## Urine of MCAD+/+ mice: Clostridium sporogenes mono-colonization versus germ-free

The same wild-type (MCAD+/+) gnotobiotic mice were sampled for urine while germ-free and one week after gavage with Clostridium sporogenes. This anaerobic gut bacterium reduces aromatic amino acids to aryl-propionic acids and ferments other amino acids. The host absorbs these products and can β-oxidize them, conjugate them with glycine, or both.

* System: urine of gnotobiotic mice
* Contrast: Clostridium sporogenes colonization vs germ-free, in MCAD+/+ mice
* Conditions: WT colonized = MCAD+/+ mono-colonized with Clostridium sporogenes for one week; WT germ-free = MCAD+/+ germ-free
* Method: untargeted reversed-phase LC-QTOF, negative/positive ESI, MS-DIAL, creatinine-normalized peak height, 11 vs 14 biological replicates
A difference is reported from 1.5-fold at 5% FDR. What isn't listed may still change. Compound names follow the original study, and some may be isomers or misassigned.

Of 137 compounds compared, 9 were higher and none lower in “WT colonized” than in “WT germ-free”.

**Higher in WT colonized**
Cinnamoylglycine: 73×, 11/11 agree; Hippuric acid: 56×, 11/11 agree; Trimethylamine N-oxide: 12×, 11/11 agree.

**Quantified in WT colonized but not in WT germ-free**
N-(3-Indolylacetyl)alanine: 11/11 replicates; 4-Hydroxyphenylpropionylglycine: 11/11 replicates; N-Acetyltryptophan: 11/11 replicates; N-(3-Phenylpropionyl)glycine: 11/11 replicates; 5-Aminovaleric acid: 11/11 replicates; 3-(4-Hydroxyphenyl)propionic acid: 11/11 replicates.

The colonization-dependent metabolites include host glycine conjugates of bacterial aromatic acids, such as hippuric acid, cinnamoylglycine, phenylpropionylglycine and 4-hydroxyphenylpropionylglycine, along with the bacterial product 3-(4-hydroxyphenyl)propionic acid. 5-Aminovaleric acid, from bacterial proline reduction, and trimethylamine N-oxide also rise. Because the comparison is before versus after within the same animals, about two weeks of age also separate the two samplings.